# Protein abundance in human OPM2 multiple myeloma cells carrying an empty overexpression vector (1 to 270 of 8120)

OPM2 is a human multiple myeloma cell line, derived from malignant plasma cells. These cells were transduced with an empty overexpression vector. They serve as the control for cells overexpressing UBE2Q1, a ubiquitin-conjugating (E2) enzyme, and whole-cell lysates were measured by label-free data-independent mass spectrometry.

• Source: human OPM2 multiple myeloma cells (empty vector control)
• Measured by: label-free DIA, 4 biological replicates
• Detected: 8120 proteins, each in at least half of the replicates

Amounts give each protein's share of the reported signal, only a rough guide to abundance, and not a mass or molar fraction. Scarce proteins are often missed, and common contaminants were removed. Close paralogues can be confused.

• PPIA, Peptidyl-prolyl cis-trans isomerase A [24000 ppm]
• GAPDH, Glyceraldehyde-3-phosphate dehydrogenase [21000 ppm]
• H2AX, Histone H2AX [19000 ppm]
• ACTG1, Actin, cytoplasmic 2 [15000 ppm]
• MIF, Macrophage migration inhibitory factor [15000 ppm]
• ENO1, Alpha-enolase [12000 ppm]
• EEF1A1, Elongation factor 1-alpha 1 [12000 ppm]
• TUBA4A, Tubulin alpha-4A chain [11000 ppm]
• TUBB, Tubulin beta chain [9100 ppm]
• PGK1, Phosphoglycerate kinase 1 [8600 ppm]
• PFN1, Profilin-1 [8300 ppm]
• TUBA1C, Tubulin alpha-1C chain [8100 ppm]
• TUBB4B, Tubulin beta-4B chain [7800 ppm]
• H2BC4, Histone H2B type 1-C/E/F/G/I [7600 ppm]
• ALDOA, Fructose-bisphosphate aldolase A [7500 ppm]
• HNRNPA2B1, Heterogeneous nuclear ribonucleoproteins A2/B1 [7400 ppm]
• LDHA, L-lactate dehydrogenase A chain [7300 ppm]
• HSP90AB1, Heat shock protein HSP 90-beta [6800 ppm]
• H2BC26, Histone H2B type 3-B [6800 ppm]
• TPI1, Triosephosphate isomerase [6800 ppm]
• PKM, Pyruvate kinase PKM [6400 ppm]
• HSPA8, Heat shock cognate 71 kDa protein [6200 ppm]
• LDHB, L-lactate dehydrogenase B chain [5600 ppm]
• HSP90B1, Endoplasmin [5400 ppm]
• RAN, GTP-binding nuclear protein Ran [5200 ppm]
• PGAM1, Phosphoglycerate mutase 1 [5200 ppm]
• VIM, Vimentin [5200 ppm]
• ATP5F1B, ATP synthase F(1) complex subunit beta, mitochondrial [4500 ppm]
• CFL1, Cofilin-1 [4400 ppm]
• TMSB4X, Thymosin beta-4 [4300 ppm]
• HNRNPK, Heterogeneous nuclear ribonucleoprotein K [4300 ppm]
• HSPA5, Endoplasmic reticulum chaperone BiP [4100 ppm]
• TXNDC5, Thioredoxin domain-containing protein 5 [4100 ppm]
• H2AC18, Histone H2A type 2-A [4000 ppm]
• HNRNPD, Heterogeneous nuclear ribonucleoprotein D0 [3400 ppm]
• HNRNPA1, Heterogeneous nuclear ribonucleoprotein A1 [3300 ppm]
• CALM1/CALM2/CALM3, Calmodulin-1 [3300 ppm]
• NME1, Nucleoside diphosphate kinase A [3300 ppm]
• HSPD1, 60 kDa heat shock protein, mitochondrial [3200 ppm]
• MDH1, Malate dehydrogenase, cytoplasmic [3000 ppm]
• IGLL5, Immunoglobulin lambda-like polypeptide 5 [2900 ppm]
• HSPE1, 10 kDa heat shock protein, mitochondrial [2900 ppm]
• PRDX1, Peroxiredoxin-1 [2800 ppm]
• RPL27A, Large ribosomal subunit protein uL15 [2800 ppm]
• TAGLN2, Transgelin-2 [2800 ppm]
• YWHAE, 14-3-3 protein epsilon [2700 ppm]
• NCL, Nucleolin [2600 ppm]
• EEF2, Elongation factor 2 [2600 ppm]
• PDIA6, Protein disulfide-isomerase A6 [2500 ppm]
• TPM4, Tropomyosin alpha-4 chain [2500 ppm]
• ATP5F1A, ATP synthase F(1) complex subunit alpha, mitochondrial [2500 ppm]
• DDX5, Probable ATP-dependent RNA helicase DDX5 [2500 ppm]
• YWHAZ, 14-3-3 protein zeta/delta [2500 ppm]
• SRSF3, Serine/arginine-rich splicing factor 3 [2500 ppm]
• HMGB1, High mobility group protein B1 [2500 ppm]
• TPM3, Tropomyosin 3 [2400 ppm]
• AHNAK, Neuroblast differentiation-associated protein AHNAK [2400 ppm]
• TRAP1, Heat shock protein 75 kDa, mitochondrial [2300 ppm]
• MSN, Moesin [2300 ppm]
• PCBP2, Poly(rC)-binding protein 2 [2300 ppm]
• TXN, Thioredoxin [2200 ppm]
• MDH2, Malate dehydrogenase, mitochondrial [2200 ppm]
• TMSB10, Thymosin beta-10 [2200 ppm]
• HNRNPU, Heterogeneous nuclear ribonucleoprotein U [2200 ppm]
• TKT, Transketolase [2200 ppm]
• PRDX6, Peroxiredoxin-6 [2200 ppm]
• HNRNPC, Heterogeneous nuclear ribonucleoproteins C1/C2 [2200 ppm]
• PDIA3, Protein disulfide-isomerase A3 [2100 ppm]
• CLIC1, Chloride intracellular channel protein 1 [2100 ppm]
• TUFM, Elongation factor Tu, mitochondrial [2100 ppm]
• RPLP2, Large ribosomal subunit protein P2 [2000 ppm]
• HSP90AA1, Heat shock protein HSP 90-alpha [2000 ppm]
• RPL22, Large ribosomal subunit protein eL22 [2000 ppm]
• PCBP1, Poly(rC)-binding protein 1 [1900 ppm]
• CACYBP, Calcyclin-binding protein [1900 ppm]
• DBI, Acyl-CoA-binding protein [1900 ppm]
• HNRNPDL, Heterogeneous nuclear ribonucleoprotein D-like [1900 ppm]
• GANAB, Neutral alpha-glucosidase AB [1700 ppm]
• PPIB, Peptidyl-prolyl cis-trans isomerase B [1700 ppm]
• GPI, Glucose-6-phosphate isomerase [1700 ppm]
• SOD1, Superoxide dismutase [Cu-Zn] [1700 ppm]
• SUB1, Activated RNA polymerase II transcriptional coactivator p15 [1700 ppm]
• H1-4, Histone H1.4 [1600 ppm]
• NPM1, Nucleophosmin [1600 ppm]
• HMGB2, High mobility group protein B2 [1600 ppm]
• RPS25, Small ribosomal subunit protein eS25 [1600 ppm]
• RPSA, Small ribosomal subunit protein uS2 [1600 ppm]
• RPS18, Small ribosomal subunit protein uS13 [1600 ppm]
• ANP32E, Acidic leucine-rich nuclear phosphoprotein 32 family member E [1600 ppm]
• ARHGDIA, Rho GDP-dissociation inhibitor 1 [1500 ppm]
• HNRNPM, Heterogeneous nuclear ribonucleoprotein M [1500 ppm]
• MYL6, Myosin light polypeptide 6 [1500 ppm]
• PTGES3, Prostaglandin E synthase 3 [1500 ppm]
• CALR, Calreticulin [1500 ppm]
• PARP1, Poly [ADP-ribose] polymerase 1 [1400 ppm]
• RPL6, Large ribosomal subunit protein eL6 [1400 ppm]
• HNRNPA3, Heterogeneous nuclear ribonucleoprotein A3 [1400 ppm]
• LGALS1, Galectin-1 [1400 ppm]
• YBX1, Y-box-binding protein 1 [1400 ppm]
• HDGF, Hepatoma-derived growth factor [1400 ppm]
• SRSF1, Serine/arginine-rich splicing factor 1 [1400 ppm]
• RPL18, Large ribosomal subunit protein eL18 [1400 ppm]
• RPS20, Small ribosomal subunit protein uS10 [1400 ppm]
• HLA-A, HLA class I histocompatibility antigen, A alpha chain [1400 ppm]
• RPS21, Small ribosomal subunit protein eS21 [1400 ppm]
• APRT, Adenine phosphoribosyltransferase [1300 ppm]
• SRSF4, Serine/arginine-rich splicing factor 4 [1300 ppm]
• RPS27A, Ubiquitin-ribosomal protein eS31 fusion protein [1300 ppm]
• SFPQ, Splicing factor, proline- and glutamine-rich [1300 ppm]
• RPS7, Small ribosomal subunit protein eS7 [1300 ppm]
• H2AZ1/H2AZ2, Histone H2A.Z [1300 ppm]
• P4HB, Protein disulfide-isomerase [1300 ppm]
• RPL12, Large ribosomal subunit protein uL11 [1300 ppm]
• HNRNPH1, Heterogeneous nuclear ribonucleoprotein H [1300 ppm]
• MYH9, Myosin-9 [1300 ppm]
• IMPDH2, Inosine-5'-monophosphate dehydrogenase 2 [1200 ppm]
• C1QBP, Complement component 1 Q subcomponent-binding protein, mitochondrial [1200 ppm]
• MZB1, Marginal zone B- and B1-cell-specific protein [1200 ppm]
• RPL13, Large ribosomal subunit protein eL13 [1200 ppm]
• EEF1G, Elongation factor 1-gamma [1200 ppm]
• RAC2, Ras-related C3 botulinum toxin substrate 2 [1200 ppm]
• RPS28, Small ribosomal subunit protein eS28 [1200 ppm]
• CORO1A, Coronin-1A [1200 ppm]
• RPLP1, Large ribosomal subunit protein P1 [1200 ppm]
• EEF1B2, Elongation factor 1-beta [1200 ppm]
• CNDP2, Cytosolic non-specific dipeptidase [1200 ppm]
• PRDX5, Peroxiredoxin-5, mitochondrial [1200 ppm]
• RPS8, Small ribosomal subunit protein eS8 [1200 ppm]
• CLTC, Clathrin heavy chain 1 [1200 ppm]
• RPL11, Large ribosomal subunit protein uL5 [1100 ppm]
• RPL4, Large ribosomal subunit protein uL4 [1100 ppm]
• STMN1, Stathmin [1100 ppm]
• RPS16, Small ribosomal subunit protein uS9 [1100 ppm]
• YWHAB, 14-3-3 protein beta/alpha [1100 ppm]
• TRIM28, Transcription intermediary factor 1-beta [1100 ppm]
• SNRPD3, Small nuclear ribonucleoprotein Sm D3 [1100 ppm]
• RBMX, RNA-binding motif protein, X chromosome [1100 ppm]
• RPS14, Small ribosomal subunit protein uS11 [1100 ppm]
• RPS3, Small ribosomal subunit protein uS3 [1100 ppm]
• FUS, RNA-binding protein FUS [1100 ppm]
• PSME1, Proteasome activator complex subunit 1 [1100 ppm]
• SNU13, NHP2-like protein 1 [1100 ppm]
• SRSF7, Serine/arginine-rich splicing factor 7 [1100 ppm]
• CCT3, T-complex protein 1 subunit gamma [1100 ppm]
• RPS4X, Small ribosomal subunit protein eS4, X isoform [1100 ppm]
• AAR2, Protein AAR2 homolog [1000 ppm]
• KHSRP, Far upstream element-binding protein 2 [1000 ppm]
• NHERF1, Na(+)/H(+) exchange regulatory cofactor NHE-RF1 [1000 ppm]
• NME2, Nucleoside diphosphate kinase B [1000 ppm]
• ACAT1, Acetyl-CoA acetyltransferase, mitochondrial [1000 ppm]
• RPL7A, Large ribosomal subunit protein eL8 [1000 ppm]
• HSPA9, Stress-70 protein, mitochondrial [1000 ppm]
• PARK7, Parkinson disease protein 7 [1000 ppm]
• SLC25A5, ADP/ATP translocase 2 [1000 ppm]
• RPL27, Large ribosomal subunit protein eL27 [990 ppm]
• RPL29, Large ribosomal subunit protein eL29 [990 ppm]
• DDX39A, ATP-dependent RNA helicase DDX39A [990 ppm]
• GSTP1, Glutathione S-transferase P [980 ppm]
• HNRNPR, Heterogeneous nuclear ribonucleoprotein R [980 ppm]
• EEF1D, Elongation factor 1-delta [970 ppm]
• RACK1, Small ribosomal subunit protein RACK1 [970 ppm]
• H1-5, Histone H1.5 [970 ppm]
• PEBP1, Phosphatidylethanolamine-binding protein 1 [960 ppm]
• RPS12, Small ribosomal subunit protein eS12 [960 ppm]
• RPL36, Large ribosomal subunit protein eL36 [960 ppm]
• RPL10A, Large ribosomal subunit protein uL1 [960 ppm]
• AARS1, Alanine--tRNA ligase, cytoplasmic [950 ppm]
• XRCC5, X-ray repair cross-complementing protein 5 [950 ppm]
• CCT4, T-complex protein 1 subunit delta [950 ppm]
• HPRT1, Hypoxanthine-guanine phosphoribosyltransferase [940 ppm]
• AK2, Adenylate kinase 2, mitochondrial [940 ppm]
• PAICS, Bifunctional phosphoribosylaminoimidazole carboxylase/phosphoribosylaminoimidazole succinocarboxamide synthetase [940 ppm]
• SNRPB, Small nuclear ribonucleoprotein-associated proteins B and B' [940 ppm]
• PA2G4, Proliferation-associated protein 2G4 [930 ppm]
• RPL3, Large ribosomal subunit protein uL3 [920 ppm]
• FKBP1A, Peptidyl-prolyl cis-trans isomerase FKBP1A [920 ppm]
• RPS15A, Small ribosomal subunit protein uS8 [920 ppm]
• RPL7, Large ribosomal subunit protein uL30 [920 ppm]
• PTBP1, Polypyrimidine tract-binding protein 1 [910 ppm]
• STIP1, Stress-induced-phosphoprotein 1 [910 ppm]
• EIF4A1, Eukaryotic initiation factor 4A-I [900 ppm]
• RPS9, Small ribosomal subunit protein uS4 [900 ppm]
• JCHAIN, Immunoglobulin J chain [890 ppm]
• YWHAG, 14-3-3 protein gamma [890 ppm]
• EIF5A, Eukaryotic translation initiation factor 5A-1 [890 ppm]
• RPL30, Large ribosomal subunit protein eL30 [890 ppm]
• TPM1, Tropomyosin alpha-1 chain [880 ppm]
• PABPC1, Polyadenylate-binding protein 1 [870 ppm]
• RPL21, Large ribosomal subunit protein eL21 [860 ppm]
• PRDX2, Peroxiredoxin-2 [860 ppm]
• HNRNPL, Heterogeneous nuclear ribonucleoprotein L [850 ppm]
• RPS13, Small ribosomal subunit protein uS15 [850 ppm]
• H4C1, Histone H4 [850 ppm]
• FBL, rRNA 2'-O-methyltransferase fibrillarin [850 ppm]
• FABP5, Fatty acid-binding protein 5 [850 ppm]
• RBBP7, Histone-binding protein RBBP7 [840 ppm]
• ARHGDIB, Rho GDP-dissociation inhibitor 2 [840 ppm]
• SLC25A3, Solute carrier family 25 member 3 [830 ppm]
• CCT8, T-complex protein 1 subunit theta [830 ppm]
• EIF6, Eukaryotic translation initiation factor 6 [820 ppm]
• LMNA, Prelamin-A/C [820 ppm]
• RPL15, Large ribosomal subunit protein eL15 [820 ppm]
• G3BP1, Ras GTPase-activating protein-binding protein 1 [810 ppm]
• TALDO1, Transaldolase [810 ppm]
• PHB1, Prohibitin 1 [810 ppm]
• CCT2, T-complex protein 1 subunit beta [810 ppm]
• PPA2, Inorganic pyrophosphatase 2, mitochondrial [810 ppm]
• GDI2, Rab GDP dissociation inhibitor beta [800 ppm]
• CCT6A, T-complex protein 1 subunit zeta [790 ppm]
• FAU, Ubiquitin-like FUBI-ribosomal protein eS30 fusion protein [790 ppm]
• FKBP2, Peptidyl-prolyl cis-trans isomerase FKBP2 [790 ppm]
• RPS3A, Small ribosomal subunit protein eS1 [790 ppm]
• RPL5, Large ribosomal subunit protein uL18 [780 ppm]
• PFKP, ATP-dependent 6-phosphofructokinase, platelet type [770 ppm]
• PAPOLA, Poly(A) polymerase alpha [770 ppm]
• RPL26, Large ribosomal subunit protein uL24 [770 ppm]
• RPS27L, Ribosomal protein eS27-like [770 ppm]
• NONO, Non-POU domain-containing octamer-binding protein [770 ppm]
• PRDX3, Thioredoxin-dependent peroxide reductase, mitochondrial [760 ppm]
• YWHAQ, 14-3-3 protein theta [760 ppm]
• RCC2, Protein RCC2 [750 ppm]
• WDR1, WD repeat-containing protein 1 [740 ppm]
• SUMO2, Small ubiquitin-related modifier 2 [740 ppm]
• VCP, Transitional endoplasmic reticulum ATPase [740 ppm]
• PPA1, Inorganic pyrophosphatase [740 ppm]
• FDPS, Farnesyl pyrophosphate synthase [740 ppm]
• UBA1, Ubiquitin-like modifier-activating enzyme 1 [740 ppm]
• KHDRBS1, KH domain-containing, RNA-binding, signal transduction-associated protein 1 [740 ppm]
• ANP32A, Acidic leucine-rich nuclear phosphoprotein 32 family member A [730 ppm]
• MYL12A, Myosin regulatory light chain 12A [730 ppm]
• BANF1, Barrier-to-autointegration factor [730 ppm]
• PCNA, Proliferating cell nuclear antigen [720 ppm]
• ALDOC, Fructose-bisphosphate aldolase C [720 ppm]
• SNRPD2, Small nuclear ribonucleoprotein Sm D2 [710 ppm]
• RPL19, Large ribosomal subunit protein eL19 [710 ppm]
• RPL35, Large ribosomal subunit protein uL29 [700 ppm]
• RPL23, Large ribosomal subunit protein uL14 [690 ppm]
• CCT7, T-complex protein 1 subunit eta [690 ppm]
• PRPS1, Ribose-phosphate pyrophosphokinase 1 [690 ppm]
• RAB1B, Ras-related protein Rab-1B [690 ppm]
• XRCC6, X-ray repair cross-complementing protein 6 [680 ppm]
• PSAP, Prosaposin [680 ppm]
• NAP1L1, Nucleosome assembly protein 1-like 1 [680 ppm]
• DYNC1H1, Cytoplasmic dynein 1 heavy chain 1 [680 ppm]
• PRKCSH, Glucosidase 2 subunit beta [680 ppm]
• PAGE5, P antigen family member 5 [680 ppm]
• RPL14, Large ribosomal subunit protein eL14 [680 ppm]
• RPL13A, Large ribosomal subunit protein uL13 [670 ppm]
• RBBP4, Histone-binding protein RBBP4 [670 ppm]
• RPS19, Small ribosomal subunit protein eS19 [660 ppm]
• DHX9, ATP-dependent RNA helicase A [650 ppm]
• SNRPD1, Small nuclear ribonucleoprotein Sm D1 [650 ppm]
• SF3B2, Splicing factor 3B subunit 2 [640 ppm]
• KPNB1, Importin subunit beta-1 [640 ppm]
• RPL23A, Large ribosomal subunit protein uL23 [640 ppm]
• DDX3X, ATP-dependent RNA helicase DDX3X [640 ppm]
• RPL9, Large ribosomal subunit protein uL6 [640 ppm]
• CNTNAP4, Contactin-associated protein-like 4 [630 ppm]
• SHMT2, Serine hydroxymethyltransferase, mitochondrial [620 ppm]
• APOL2, Apolipoprotein L2 [620 ppm]
• SET, Protein SET [620 ppm]
• SRP14, Signal recognition particle 14 kDa protein [620 ppm]
• SNRPE, Small nuclear ribonucleoprotein E [610 ppm]
• ACTN4, Alpha-actinin-4 [610 ppm]
• PRKDC, DNA-dependent protein kinase catalytic subunit [610 ppm]
• EIF4H, Eukaryotic translation initiation factor 4H [610 ppm]
• RPS2, Small ribosomal subunit protein uS5 [600 ppm]
• DDX17, Probable ATP-dependent RNA helicase DDX17 [600 ppm]
• SNRPGP15/SNRPG, Putative small nuclear ribonucleoprotein G-like protein 15 [600 ppm]
• PHB2, Prohibitin-2 [590 ppm]

Besides glycolytic enzymes, cytoskeletal proteins and histones, the top of the list holds several endoplasmic reticulum folding factors: endoplasmin (HSP90B1), BiP (HSPA5), TXNDC5 and PDIA6. This fits a plasma cell line geared to antibody secretion. The immunoglobulin lambda-like protein IGLL5 also ranks highly.